gapB (Glyceraldehyde-3-phosphate dehydrogenase 2) in Bacillus subtilis

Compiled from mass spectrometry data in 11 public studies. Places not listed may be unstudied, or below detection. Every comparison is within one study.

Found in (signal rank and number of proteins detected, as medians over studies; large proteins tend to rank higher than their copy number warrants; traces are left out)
• spores | rank 610 of 1800 (1 study)
• cultured cells | rank 720 of 1700 (8 studies, middle half 310 to 840)
• pellicle biofilm | rank 1300 of 2500 (1 study)

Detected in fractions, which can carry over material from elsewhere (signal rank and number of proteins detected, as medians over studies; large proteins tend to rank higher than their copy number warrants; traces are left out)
• cultured cells, cytosol | rank 56 of 800 (1 study)

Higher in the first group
• Bacillus subtilis cultures grown in LB medium at 37 °C; 60 min at 54 °C vs before heat shock, wild type: 34x (n=3)
• Bacillus subtilis 168 cells grown in LB; transition phase vs late exponential phase, wild type: 8.5x (n=4)
• Bacillus subtilis 168 cells grown in LB; transition phase vs late exponential phase, ymcA deletion: 7.4x (n=4)
• Bacillus subtilis 168 cells grown in LB; transition phase vs late exponential phase, (p)ppGpp0 mutant: 2.6x (n=4)
• Bacillus subtilis 168 cells grown in LB; transition phase vs late exponential phase, (p)ppGpp0 ymcA double mutant: 8.4x (n=4)

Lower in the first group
• Bacillus subtilis PY79 cells with clean deletion of rsbRA-rsbS and all other stressosome components; 3% ethanol (60 min) vs untreated, in stressosome deletion strain: 1.6x (n=3)
• Bacillus subtilis 168 cells grown in LB; ymcA deletion vs (p)ppGpp0 parent, late exponential phase: 3x (n=4)
• pellicle biofilm of Bacillus subtilis NCIB 3610; 20 h vs 8 h of biofilm growth: 3.8x (n=3)